# Protein content of undifferentiated human H9 embryonic stem cells (rows 1–499 of 8990)

H9 is a widely used female human embryonic stem cell line. Here the cells were kept undifferentiated on laminin-521 in a defined, serum-free medium and lysed whole for quantitative proteomics with isobaric tags.

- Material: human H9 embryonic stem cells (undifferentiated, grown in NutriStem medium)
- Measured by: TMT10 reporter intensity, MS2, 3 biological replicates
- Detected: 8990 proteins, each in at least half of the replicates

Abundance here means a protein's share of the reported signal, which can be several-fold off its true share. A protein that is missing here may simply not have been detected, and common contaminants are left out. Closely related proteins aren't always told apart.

Gene,Protein name,Share (ppm)
ACTB,"Actin, cytoplasmic 1",3700
GAPDH,Glyceraldehyde-3-phosphate dehydrogenase,3500
FASN,Fatty acid synthase,2900
HSP90AB1,Heat shock protein HSP 90-beta,2800
FLNA,Filamin-A,2800
DYNC1H1,Cytoplasmic dynein 1 heavy chain 1,2700
PRKDC,DNA-dependent protein kinase catalytic subunit,2600
EEF2,Elongation factor 2,2500
MYH9,Myosin-9,2500
H2BC5/H2BC9/H2BC18,Histone H2B type 1-D,2400
HSPA8,Heat shock cognate 71 kDa protein,2400
VCL,Vinculin,2200
HNRNPA2B1,Heterogeneous nuclear ribonucleoproteins A2/B1,2200
PLEC,Plectin,2100
TUBA1A/TUBA3D/TUBA3C,Tubulin alpha-1A chain,2100
NCL,Nucleolin,2000
RANBP2,E3 SUMO-protein ligase RanBP2,1900
TUBB4B,Tubulin beta-4B chain,1900
MKI67,Proliferation marker protein Ki-67,1800
EEF1A1/EEF1A1P5,Elongation factor 1-alpha 1,1800
SPTAN1,"Spectrin alpha chain, non-erythrocytic 1",1800
SPTBN1,"Spectrin beta chain, non-erythrocytic 1",1800
MYH10,Myosin-10,1700
HSPD1,"60 kDa heat shock protein, mitochondrial",1700
MACF1,Microtubule actin crosslinking factor 1,1700
HNRNPM,Heterogeneous nuclear ribonucleoprotein M,1600
AHNAK,Neuroblast differentiation-associated protein AHNAK,1600
ENO1,Alpha-enolase,1600
NASP,Nuclear autoantigenic sperm protein,1600
HSPA9,"Stress-70 protein, mitochondrial",1600
VCP,Transitional endoplasmic reticulum ATPase,1500
FLNC,Filamin-C,1500
HNRNPU,Heterogeneous nuclear ribonucleoprotein U,1500
LRPPRC,"Leucine-rich PPR motif-containing protein, mitochondrial",1500
L1TD1,LINE-1 type transposase domain-containing protein 1,1500
FLNB,Filamin-B,1500
PARP1,Poly [ADP-ribose] polymerase 1,1400
RRBP1,Ribosome-binding protein 1,1400
NPM1,Nucleophosmin,1400
MDN1,Midasin,1400
H4C1,Histone H4,1300
HSP90B1,Endoplasmin,1300
HSPA4,Heat shock 70 kDa protein 4,1300
GCN1,Stalled ribosome sensor GCN1,1300
LDHB,L-lactate dehydrogenase B chain,1300
VIM,Vimentin,1300
TLN1,Talin-1,1200
SNRNP200,U5 small nuclear ribonucleoprotein 200 kDa helicase,1200
HSP90AA1,Heat shock protein HSP 90-alpha,1200
EIF4A1,Eukaryotic initiation factor 4A-I,1200
PPIA,Peptidyl-prolyl cis-trans isomerase A,1200
ATP5F1A,"ATP synthase F(1) complex subunit alpha, mitochondrial",1200
CCT8,T-complex protein 1 subunit theta,1200
TPR,Nucleoprotein TPR,1200
HSPA5,Endoplasmic reticulum chaperone BiP,1200
CLTC,Clathrin heavy chain 1,1200
TRIM28,Transcription intermediary factor 1-beta,1200
MAP1B,Microtubule-associated protein 1B,1200
TOP2A,DNA topoisomerase 2-alpha,1100
SFPQ,"Splicing factor, proline- and glutamine-rich",1100
UGP2,UTP--glucose-1-phosphate uridylyltransferase,1100
EPRS1,Bifunctional glutamate/proline--tRNA ligase,1100
STIP1,Stress-induced-phosphoprotein 1,1100
ACLY,ATP-citrate synthase,1100
EIF3A,Eukaryotic translation initiation factor 3 subunit A,1100
AKAP12,A-kinase anchor protein 12,1100
UBR4,E3 ubiquitin-protein ligase UBR4,1100
TKT,Transketolase,1100
SMC1A,Structural maintenance of chromosomes protein 1A,1100
TCOF1,Treacle protein,1100
DDX5,Probable ATP-dependent RNA helicase DDX5,1100
LARS1,"Leucine--tRNA ligase, cytoplasmic",1100
AARS1,"Alanine--tRNA ligase, cytoplasmic",1100
ILF3,Interleukin enhancer-binding factor 3,1100
PDIA3,Protein disulfide-isomerase A3,1000
NES,Nestin,1000
DPYSL3,Dihydropyrimidinase-related protein 3,1000
EIF4G1,Eukaryotic translation initiation factor 4 gamma 1,1000
TOP2B,DNA topoisomerase 2-beta,1000
PRPF8,Pre-mRNA-processing-splicing factor 8,1000
XRCC5,X-ray repair cross-complementing protein 5,1000
PABPC1,Polyadenylate-binding protein 1,1000
DHX9,ATP-dependent RNA helicase A,1000
PKM,Pyruvate kinase PKM,1000
YWHAE,14-3-3 protein epsilon,1000
UBA1,Ubiquitin-like modifier-activating enzyme 1,990
SSB,Lupus La protein,990
CCT5,T-complex protein 1 subunit epsilon,990
HUWE1,E3 ubiquitin-protein ligase HUWE1,980
MAP4,Microtubule-associated protein,980
ACACA,Acetyl-CoA carboxylase 1,980
NUMA1,Nuclear mitotic apparatus protein 1,970
SMC3,Structural maintenance of chromosomes protein 3,970
LMNB1,Lamin-B1,960
MCM3,DNA replication licensing factor MCM3,960
KRT8,"Keratin, type II cytoskeletal 8",960
PRDX1,Peroxiredoxin-1,950
CKAP5,Cytoskeleton-associated protein 5,950
SMARCA5,SWI/SNF-related matrix-associated actin-dependent regulator of chromatin subfamily A member 5,950
RPL3,Large ribosomal subunit protein uL3,950
IDH1,Isocitrate dehydrogenase [NADP] cytoplasmic,940
ALDOA,Fructose-bisphosphate aldolase A,940
ATP1A1,Sodium/potassium-transporting ATPase subunit alpha-1,940
IGF2BP1,Insulin-like growth factor 2 mRNA-binding protein 1,930
TARS1,"Threonine--tRNA ligase 1, cytoplasmic",920
DPYSL2,Dihydropyrimidinase-related protein 2,920
PGK1,Phosphoglycerate kinase 1,920
CAD,Multifunctional protein CAD,920
XRCC6,X-ray repair cross-complementing protein 6,910
NONO,Non-POU domain-containing octamer-binding protein,910
CHD4,Chromodomain-helicase-DNA-binding protein 4,910
AASS,"Alpha-aminoadipic semialdehyde synthase, mitochondrial",900
RIF1,Telomere-associated protein RIF1,900
LDHA,L-lactate dehydrogenase A chain,900
DDX21,Nucleolar RNA helicase 2,890
MTHFD1,"C-1-tetrahydrofolate synthase, cytoplasmic",890
PLS3,Plastin-3,890
PDIA4,Protein disulfide-isomerase A4,880
GTF2I,General transcription factor II-I,870
PDCD11,Protein RRP5 homolog,870
DST,Dystonin,860
ACTN4,Alpha-actinin-4,860
HNRNPL,Heterogeneous nuclear ribonucleoprotein L,860
RPLP2,Large ribosomal subunit protein P2,850
G3BP1,Ras GTPase-activating protein-binding protein 1,850
RPL4,Large ribosomal subunit protein uL4,840
CSE1L,Exportin-2,830
FKBP4,Peptidyl-prolyl cis-trans isomerase FKBP4,830
MSN,Moesin,820
SUPT16H,FACT complex subunit SPT16,820
MATR3,Matrin-3,820
DSP,Desmoplakin,810
CCT2,T-complex protein 1 subunit beta,810
SMC2,Structural maintenance of chromosomes protein 2,810
HNRNPK,Heterogeneous nuclear ribonucleoprotein K,810
MSH2,DNA mismatch repair protein Msh2,810
CSDE1,Cold shock domain-containing protein E1,810
DNMT1,DNA (cytosine-5)-methyltransferase 1,810
GDI2,Rab GDP dissociation inhibitor beta,800
IPO5,Importin-5,800
SF3B1,Splicing factor 3B subunit 1,800
ATIC,Bifunctional purine biosynthesis protein ATIC,800
NME2/NME2P1,Nucleoside diphosphate kinase B,800
HDLBP,Vigilin,800
GPC4,Glypican-4,800
AHCY,Adenosylhomocysteinase,790
IQGAP1,Ras GTPase-activating-like protein IQGAP1,790
HNRNPA1/HNRNPA1L2/HNRNPA1L3,Heterogeneous nuclear ribonucleoprotein A1,780
ADAR,Double-stranded RNA-specific adenosine deaminase,780
MCM5,DNA replication licensing factor MCM5,780
HYOU1,Hypoxia up-regulated protein 1,780
NOLC1,Nucleolar and coiled-body phosphoprotein 1,780
SND1,Staphylococcal nuclease domain-containing protein 1,780
NAA15,"N-alpha-acetyltransferase 15, NatA auxiliary subunit",780
PRRC2C,Protein PRRC2C,770
IARS1,"Isoleucine--tRNA ligase, cytoplasmic",770
PGAM1,Phosphoglycerate mutase 1,760
PCBP1,Poly(rC)-binding protein 1,760
KRT18,"Keratin, type I cytoskeletal 18",760
PHGDH,D-3-phosphoglycerate dehydrogenase,750
SMARCC1,SWI/SNF complex subunit SMARCC1,750
RPS27A,Ubiquitin-ribosomal protein eS31 fusion protein,750
CCT6A,T-complex protein 1 subunit zeta,750
HSPH1,Heat shock protein 105 kDa,740
COPA,Coatomer subunit alpha,740
MSH6,DNA mismatch repair protein Msh6,740
USP9X,Ubiquitin carboxyl-terminal hydrolase 9X,740
SMC4,Structural maintenance of chromosomes protein 4,740
RPS2,Small ribosomal subunit protein uS5,740
YARS1,"Tyrosine--tRNA ligase, cytoplasmic",730
PSIP1,PC4 and SFRS1-interacting protein,730
ACIN1,Apoptotic chromatin condensation inducer in the nucleus,730
HNRNPC,Heterogeneous nuclear ribonucleoprotein C,730
SYNE2,Nesprin-2,730
RPL6,Large ribosomal subunit protein eL6,720
PA2G4,Proliferation-associated protein 2G4,720
TOP1,DNA topoisomerase 1,720
IGF2R,Cation-independent mannose-6-phosphate receptor,710
GSTP1,Glutathione S-transferase P,710
H1-5,Histone H1.5,710
SF3B3,Splicing factor 3B subunit 3,700
DNMT3B,DNA (cytosine-5)-methyltransferase 3B,700
HNRNPA3,Heterogeneous nuclear ribonucleoprotein A3,700
MCM4,DNA replication licensing factor MCM4,690
KHSRP,Far upstream element-binding protein 2,690
MCM6,DNA replication licensing factor MCM6,690
MCM2,DNA replication licensing factor MCM2,690
ATP5F1B,"ATP synthase F(1) complex subunit beta, mitochondrial",690
RCC2,Protein RCC2,690
PTBP1,Polypyrimidine tract-binding protein 1,690
CAND1,Cullin-associated NEDD8-dissociated protein 1,690
RPS3A,Small ribosomal subunit protein eS1,690
DBN1,Drebrin,690
TCP1,T-complex protein 1 subunit alpha,690
GART,Trifunctional purine biosynthetic protein adenosine-3,690
SLC25A5,ADP/ATP translocase 2,690
RPL7,Large ribosomal subunit protein uL30,680
RPS3,Small ribosomal subunit protein uS3,680
PSMD2,26S proteasome non-ATPase regulatory subunit 2,680
RACK1,Small ribosomal subunit protein RACK1,680
EZR,Ezrin,680
TPI1,Triosephosphate isomerase,680
EIF5B,Eukaryotic translation initiation factor 5B,670
SMARCA4,SWI/SNF-related matrix-associated actin-dependent regulator of chromatin subfamily A member 4,670
HMGCS1,"Hydroxymethylglutaryl-CoA synthase, cytoplasmic",670
SEPTIN9,Septin-9,670
CFL1,Cofilin-1,670
IMMT,MICOS complex subunit MIC60,670
ANXA5,Annexin A5,660
FSCN1,Fascin,660
KPNB1,Importin subunit beta-1,660
CCT4,T-complex protein 1 subunit delta,660
RPN1,Dolichyl-diphosphooligosaccharide--protein glycosyltransferase subunit 1,660
PFN1,Profilin-1,660
SRRM2,Serine/arginine repetitive matrix protein 2,650
CCT3,T-complex protein 1 subunit gamma,650
TJP1,Zona occludens protein 1,650
GOLGB1,Golgin subfamily B member 1,650
CAP1,Adenylyl cyclase-associated protein 1,650
PSAT1,Phosphoserine aminotransferase,650
PCNA,Proliferating cell nuclear antigen,650
ATP2A2,Sarcoplasmic/endoplasmic reticulum calcium ATPase 2,650
LAMC1,Laminin subunit gamma-1,640
HK1,Hexokinase-1,640
P4HB,Protein disulfide-isomerase,640
DHX15,ATP-dependent RNA helicase DHX15,640
ZNF638,Zinc finger protein 638,640
DARS1,"Aspartate--tRNA ligase, cytoplasmic",640
RPL5,Large ribosomal subunit protein uL18,640
LTA4H,Leukotriene A-4 hydrolase,640
EIF3C,Eukaryotic translation initiation factor 3 subunit C,640
KIF5B,Kinesin-1 heavy chain,630
TPM3,Tropomyosin 3,630
DDX46,Probable ATP-dependent RNA helicase DDX46,630
UBTF,Nucleolar transcription factor 1,630
KTN1,Kinectin,630
FN1,Fibronectin,630
HEATR1,HEAT repeat-containing protein 1,630
GLG1,Golgi apparatus protein 1,630
PRMT1,Protein arginine N-methyltransferase 1,630
CTNNA1,Catenin alpha-1,630
DDB1,DNA damage-binding protein 1,630
EIF4B,Eukaryotic translation initiation factor 4B,630
HSD17B4,Peroxisomal multifunctional enzyme type 2,620
UCHL1,Ubiquitin carboxyl-terminal hydrolase isozyme L1,620
ABCF1,ATP-binding cassette sub-family F member 1,620
IGF2BP3,Insulin-like growth factor 2 mRNA-binding protein 3,620
PSMD1,26S proteasome non-ATPase regulatory subunit 1,620
RPL8,Large ribosomal subunit protein uL2,620
RPS4X,"Small ribosomal subunit protein eS4, X isoform",610
CENPF,Centromere protein F,610
CALR,Calreticulin,610
RPS5,Small ribosomal subunit protein uS7,610
ECPAS,Proteasome adapter and scaffold protein ECM29,610
CNOT1,CCR4-NOT transcription complex subunit 1,610
TPP2,Tripeptidyl-peptidase 2,610
LRP1,Prolow-density lipoprotein receptor-related protein 1,610
H2AC25/H2AC7/H2AC4,Histone H2A type 3,610
XPO1,Exportin-1,600
HNRNPH1,Heterogeneous nuclear ribonucleoprotein H,600
CALD1,Caldesmon,600
ANXA6,Annexin A6,600
PPP2R1A,Serine/threonine-protein phosphatase 2A 65 kDa regulatory subunit A alpha isoform,590
SMCHD1,Structural maintenance of chromosomes flexible hinge domain-containing protein 1,590
BPTF,Nucleosome-remodeling factor subunit BPTF,590
EPB41L2,Erythrocyte membrane protein band 4.1 like 2,590
RBMX,"RNA-binding motif protein, X chromosome",580
HNRNPA0,Heterogeneous nuclear ribonucleoprotein A0,580
WDR1,WD repeat-containing protein 1,580
SF3A1,Splicing factor 3A subunit 1,580
SERPINH1,Serpin H1,580
SAFB,Scaffold attachment factor B1,580
SF3B2,Splicing factor 3B subunit 2,580
FUBP1,Far upstream element-binding protein 1,580
PAICS,Bifunctional phosphoribosylaminoimidazole carboxylase/phosphoribosylaminoimidazole succinocarboxamide synthetase,580
NUP93,Nuclear pore complex protein Nup93,580
LAMA5,Laminin subunit alpha-5,580
LMNB2,Lamin-B2,580
PDS5A,Sister chromatid cohesion protein PDS5 homolog A,580
TNPO1,Transportin-1,570
BZW1,eIF5-mimic protein 2,570
USP7,Ubiquitin carboxyl-terminal hydrolase 7,570
YWHAZ,14-3-3 protein zeta/delta,570
PDCD6IP,Programmed cell death 6-interacting protein,570
MYBBP1A,Myb-binding protein 1A,570
SHMT2,"Serine hydroxymethyltransferase, mitochondrial",560
HNRNPR,Heterogeneous nuclear ribonucleoprotein R,560
PFAS,Phosphoribosylformylglycinamidine synthase,560
KARS1,Lysine--tRNA ligase,560
EIF3B,Eukaryotic translation initiation factor 3 subunit B,560
GANAB,Neutral alpha-glucosidase AB,560
GPI,Glucose-6-phosphate isomerase,550
NUDC,Nuclear migration protein nudC,550
DDX18,ATP-dependent RNA helicase DDX18,550
TP53BP1,TP53-binding protein 1,550
SLTM,SAFB-like transcription modulator,550
PPIB,Peptidyl-prolyl cis-trans isomerase B,540
GARS1,Glycine--tRNA ligase,540
EEF1G,Elongation factor 1-gamma,540
RPL10A,Large ribosomal subunit protein uL1,540
WDHD1,WD repeat and HMG-box DNA-binding protein 1,540
AP1B1,AP-1 complex subunit beta-1,540
PSMD3,26S proteasome non-ATPase regulatory subunit 3,540
COPB2,Coatomer subunit beta',540
LRBA,Lipopolysaccharide-responsive and beige-like anchor protein,540
TUFM,"Elongation factor Tu, mitochondrial",540
NAA50,N-alpha-acetyltransferase 50,540
MTREX,Exosome RNA helicase MTR4,540
GFPT1,Glutamine--fructose-6-phosphate aminotransferase [isomerizing] 1,540
EIF4A3,Eukaryotic initiation factor 4A-III,540
AGRN,Agrin,530
RAB1A,Ras-related protein Rab-1A,530
TNKS1BP1,182 kDa tankyrase-1-binding protein,530
DDX1,ATP-dependent RNA helicase DDX1,530
EFTUD2,116 kDa U5 small nuclear ribonucleoprotein component,530
BAZ1B,Tyrosine-protein kinase BAZ1B,530
HMGB1/HMGB1P1,High mobility group protein B1,530
CCT7,T-complex protein 1 subunit eta,530
UPF1,Regulator of nonsense transcripts 1,530
CCAR2,Cell cycle and apoptosis regulator protein 2,530
USO1,General vesicular transport factor p115,530
TRAP1,"Heat shock protein 75 kDa, mitochondrial",520
SSRP1,FACT complex subunit SSRP1,520
DDX3X,ATP-dependent RNA helicase DDX3X,520
NLN,"Neurolysin, mitochondrial",520
HELLS,Lymphoid-specific helicase,520
HNRNPDL,Heterogeneous nuclear ribonucleoprotein D-like,520
GOT2,"Aspartate aminotransferase, mitochondrial",520
COL6A3,Collagen alpha-3(VI) chain,520
XPO5,Exportin-5,520
EEF1D,Elongation factor 1-delta,520
STRAP,Serine-threonine kinase receptor-associated protein,520
CANX,Calnexin,510
GTF3C1,General transcription factor 3C polypeptide 1,510
BCLAF1,Bcl-2-associated transcription factor 1,510
POLR2A,DNA-directed RNA polymerase II subunit RPB1,510
ALDH7A1,Alpha-aminoadipic semialdehyde dehydrogenase,510
FERMT2,Fermitin family homolog 2,510
LARP1,La-related protein 1,510
RARS1,"Arginine--tRNA ligase, cytoplasmic",500
COPB1,Coatomer subunit beta,500
DDX17,Probable ATP-dependent RNA helicase DDX17,500
HCFC1,Host cell factor 1,500
ASNS,Asparagine synthetase [glutamine-hydrolyzing],500
PSMD11,26S proteasome non-ATPase regulatory subunit 11,500
LAMB2,Laminin subunit beta-2,500
EIF4G2,Eukaryotic translation initiation factor 4 gamma 2,500
KPNA2,Importin subunit alpha-1,490
NUP205,Nuclear pore complex protein Nup205,490
VDAC1,Non-selective voltage-gated ion channel VDAC1,490
DIAPH1,Protein diaphanous homolog 1,490
HSPG2,Basement membrane-specific heparan sulfate proteoglycan core protein,490
SRRT,Serrate RNA effector molecule homolog,490
ACO2,"Aconitate hydratase, mitochondrial",490
ARFGEF1,Brefeldin A-inhibited guanine nucleotide-exchange protein 1,490
FABP5,Fatty acid-binding protein 5,490
H2AX,Histone H2AX,480
MCM7,DNA replication licensing factor MCM7,480
MARCKS,Myristoylated alanine-rich C-kinase substrate,480
RAD50,DNA repair protein RAD50,480
RANGAP1,Ran GTPase-activating protein 1,480
RRP1B,Ribosomal RNA processing protein 1 homolog B,480
U2AF1,Splicing factor U2AF 35 kDa subunit,480
GMPS,GMP synthase [glutamine-hydrolyzing],480
NUP98,Nuclear pore complex protein Nup98-Nup96,480
RPS12,Small ribosomal subunit protein eS12,480
CHD1,Chromodomain-helicase-DNA-binding protein 1,480
ATXN2L,Ataxin-2-like protein,470
CACYBP,Calcyclin-binding protein,470
DNM2,Dynamin-2,470
CNDP2,Cytosolic non-specific dipeptidase,470
NOMO2,BOS complex subunit NOMO2,470
LMNA,Prelamin-A/C,470
XRN2,5'-3' exoribonuclease 2,460
IDE,Insulin-degrading enzyme,460
RRM1,Ribonucleoside-diphosphate reductase large subunit,460
ACSL4,Long-chain-fatty-acid--CoA ligase 4,460
KIF1A,Kinesin-like protein KIF1A,460
ALDH18A1,Delta-1-pyrroline-5-carboxylate synthase,460
NOP56,Nucleolar protein 56,460
SRSF1,Serine/arginine-rich splicing factor 1,460
DPP3,Dipeptidyl peptidase 3,460
HADHA,"Trifunctional enzyme subunit alpha, mitochondrial",460
TLN2,Talin-2,460
SLC25A3,Solute carrier family 25 member 3,460
HNRNPD,Heterogeneous nuclear ribonucleoprotein D0,460
CLUH,Clustered mitochondria protein homolog,460
AP3B1,AP-3 complex subunit beta-1,460
RPS16,Small ribosomal subunit protein uS9,450
KIF11,Kinesin-like protein KIF11,450
MDH2,"Malate dehydrogenase, mitochondrial",450
SON,Protein SON,450
SRP14,Signal recognition particle 14 kDa protein,450
THRAP3,Thyroid hormone receptor-associated protein 3,450
RPSA,Small ribosomal subunit protein uS2,450
NUP153,Nuclear pore complex protein Nup153,450
UGGT1,UDP-glucose:glycoprotein glucosyltransferase 1,450
RUVBL2,RuvB-like 2,450
PABPC4,Polyadenylate-binding protein 4,450
DCTN1,Dynactin subunit 1,450
ADH5,Alcohol dehydrogenase class-3,450
YBX1,Y-box-binding protein 1,450
TUBB,Tubulin beta chain,450
GEMIN5,Gem-associated protein 5,450
FXR1,RNA-binding protein FXR1,450
NSUN2,RNA cytosine C(5)-methyltransferase NSUN2,450
DDX27,Probable ATP-dependent RNA helicase DDX27,440
RPS19,Small ribosomal subunit protein eS19,440
MDH1,"Malate dehydrogenase, cytoplasmic",440
RBM14,RNA-binding protein 14,440
RTCB,RNA-splicing ligase RtcB homolog,440
HNRNPF,Heterogeneous nuclear ribonucleoprotein F,440
IMPDH2,Inosine-5'-monophosphate dehydrogenase 2,440
TPM1,Tropomyosin 1,440
MYO1B,Unconventional myosin-Ib,440
NAT10,RNA cytidine acetyltransferase,440
EIF5A/EIF5AL1,Eukaryotic translation initiation factor 5A-1,440
NOP58,Nucleolar protein 58,440
UTP20,Small subunit processome component 20 homolog,440
RPL24,Large ribosomal subunit protein eL24,440
ZNF462,Zinc finger protein 462,440
NHERF1,Na(+)/H(+) exchange regulatory cofactor NHE-RF1,440
MYOF,Myoferlin,440
PGD,"6-phosphogluconate dehydrogenase, decarboxylating",440
RPL18,Large ribosomal subunit protein eL18,440
RPLP0/RPLP0P6,Large ribosomal subunit protein uL10,440
UBR5,E3 ubiquitin-protein ligase UBR5,440
HSPA1B/HSPA1A,Heat shock 70 kDa protein 1B,430
ANXA2/ANXA2P2,Annexin A2,430
QARS1,Glutamine--tRNA ligase,430
TRIM71,E3 ubiquitin-protein ligase TRIM71,430
VARS1,Valine--tRNA ligase,430
USP5,Ubiquitin carboxyl-terminal hydrolase 5,430
SLC3A2,Amino acid transporter heavy chain SLC3A2,430
NLRP2,"NACHT, LRR and PYD domains-containing protein 2",430
CGN,Cingulin,430
IQGAP2,Ras GTPase-activating-like protein IQGAP2,430
NUP214,Nuclear pore complex protein Nup214,430
RBM28,RNA-binding protein 28,430
PUF60,Poly(U)-binding-splicing factor PUF60,430
NPEPPS,Puromycin-sensitive aminopeptidase,430
PSMC1,26S proteasome regulatory subunit 4,430
STAU1,Double-stranded RNA-binding protein Staufen homolog 1,420
LAMA1,Laminin subunit alpha-1,420
UBAP2L,Ubiquitin-associated protein 2-like,420
HDAC2,Histone deacetylase 2,420
HMGB2,High mobility group protein B2,420
TOMM70,Mitochondrial import receptor subunit TOM70,420
KDM3B,Lysine-specific demethylase 3B,420
RSL1D1,Ribosomal L1 domain-containing protein 1,420
ITGA6,Integrin alpha-6,420
PSMC2,26S proteasome regulatory subunit 7,420
ATRX,Transcriptional regulator ATRX,420
H3-3A/H3-5,Histone H3.3,420
MARS1,"Methionine--tRNA ligase, cytoplasmic",420
CHD7,Chromodomain-helicase-DNA-binding protein 7,420
EXOSC10,Exosome complex component 10,420
TALDO1,Transaldolase,420
ACTN1,Alpha-actinin-1,420
ABCE1,ATP-binding cassette sub-family E member 1,420
RPL34,Large ribosomal subunit protein eL34,410
RPS8,Small ribosomal subunit protein eS8,410
HECTD1,E3 ubiquitin-protein ligase HECTD1,410
SRP72,Signal recognition particle subunit SRP72,410
SERBP1,SERPINE1 mRNA-binding protein 1,410
SUPT5H,Transcription elongation factor SPT5,410
TUBB6,Tubulin beta-6 chain,410
SMS,Spermine synthase,410
VDAC2,Non-selective voltage-gated ion channel VDAC2,410
CTNNB1,Catenin beta-1,410
NCKAP1,Nck-associated protein 1,410
RPL10,Large ribosomal subunit protein uL16,410
RPAP3,RNA polymerase II-associated protein 3,410
PHB2,Prohibitin-2,410
KIF4A,Chromosome-associated kinesin KIF4A,410
PRKCSH,Glucosidase 2 subunit beta,410
COPG1,Coatomer subunit gamma-1,410
EEA1,Early endosome antigen 1,410
OLA1,Obg-like ATPase 1,410
NCAPD2,Condensin complex subunit 1,410
PSMA1,Proteasome subunit alpha type-1,410
RPL7A,Large ribosomal subunit protein eL8,410
PPM1G,Protein phosphatase 1G,410
RPS10,,410
UBA2,SUMO-activating enzyme subunit 2,410
NOP2,28S rRNA (cytosine(4447)-C(5))-methyltransferase,400
EIF3L,Eukaryotic translation initiation factor 3 subunit L,400
MTHFD1L,"Monofunctional C1-tetrahydrofolate synthase, mitochondrial",400
ARPC1A,Actin related protein 2/3 complex subunit 1A,400
ARID1A,AT-rich interactive domain-containing protein 1A,400
RECQL,ATP-dependent DNA helicase Q1,400
PSMC5,26S proteasome regulatory subunit 8,400
TMPO,"Lamina-associated polypeptide 2, isoform alpha",400
PRPF6,Pre-mRNA-processing factor 6,400
FBN2,Fibrillin-2,400
OPA1,"Dynamin-like GTPase OPA1, mitochondrial",400
ASCC3,Activating signal cointegrator 1 complex subunit 3,400
KHDRBS1,"KH domain-containing, RNA-binding, signal transduction-associated protein 1",400
CCAR1,Cell division cycle and apoptosis regulator protein 1,400

Alongside abundant cytoskeletal and glycolytic proteins, the top of the list includes the pluripotency-associated RNA-binding protein L1TD1, the proliferation marker Ki-67 and fatty acid synthase, which fits rapidly dividing, lipogenic stem cells.